mdcD, Malonate decarboxylase beta subunit in Pseudomonas aeruginosa [Q9I6S7]

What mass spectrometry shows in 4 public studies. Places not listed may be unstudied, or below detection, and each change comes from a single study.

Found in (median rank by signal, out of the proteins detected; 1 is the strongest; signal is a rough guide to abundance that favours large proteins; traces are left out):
cultured cells; rank 1500 of 4000 (2 studies, 720 to 2300)

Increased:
transition to carbon starvation (immediately after switch) vs 48 h nitrogen starvation — Pseudomonas aeruginosa UCBPP-PA14 cells in MOPS minimal medium — 2.3x (n=4)
24 h carbon starvation (after nitrogen starvation) vs 48 h nitrogen starvation — Pseudomonas aeruginosa UCBPP-PA14 cells in MOPS minimal medium — 5.2x (n=4)

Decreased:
10 µM D3 vs DMSO — Pseudomonas aeruginosa PAO1 cells — 1.7x (n=4)

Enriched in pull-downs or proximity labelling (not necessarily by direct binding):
10 µM D3 probe enrichment vs DMSO — streptavidin enrichments of D3 probe-labelled proteins from Pseudomonas aeruginosa PAO1 cells — 2.3x (n=4)